## Bacteroides thetaiotaomicron BT_1088 PorV domain-containing protein

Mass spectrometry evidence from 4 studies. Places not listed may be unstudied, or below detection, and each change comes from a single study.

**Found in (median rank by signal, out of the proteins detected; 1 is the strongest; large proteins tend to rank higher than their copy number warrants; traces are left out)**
- cultured cells  rank 930 of 2200 (1 study)

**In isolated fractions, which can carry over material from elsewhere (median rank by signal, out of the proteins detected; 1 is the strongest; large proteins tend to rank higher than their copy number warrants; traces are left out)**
- cultured cells, membranes  rank 340 of 3200 (1 study)
- cultured cells, outer membrane vesicles  rank 220 of 760 (1 study)

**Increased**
- Bacteroides thetaiotaomicron VPI-5482 cultures in minimal medium | egg-white protein vs glucose as sole carbon source | 3.7x (n=3)
- Bacteroides thetaiotaomicron VPI-5482 cultures in minimal medium | mucin vs glucose as sole carbon source | 4x (n=3)
- Bacteroides thetaiotaomicron VPI-5482 cultures in minimal medium | soy protein vs glucose as sole carbon source | 2.7x (n=3)
- Bacteroides thetaiotaomicron VPI-5482 cultures in minimal medium | egg-white protein vs yeast protein as sole carbon source | 1.9x (n=4)